CTHT_0054200 (Calcium-transporting ATPase) in Chaetomium thermophilum

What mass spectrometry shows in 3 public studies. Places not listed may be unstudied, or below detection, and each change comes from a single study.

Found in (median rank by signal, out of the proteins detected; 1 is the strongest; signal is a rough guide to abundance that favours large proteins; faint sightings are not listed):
mycelium; #760 of 3700 (1 study)
cultured cells; #2500 of 5000 (1 study)

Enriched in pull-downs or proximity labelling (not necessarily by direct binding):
SND3-TwinStrep/CCDC47-FLAG pull-down vs wild-type control pull-down, both in the ribosome-pellet fraction — ribosome-pellet fraction of anti-FLAG pull-downs from Chaetomium thermophilum membranes — quantified only in SND3/CCDC47 pellet (n=4)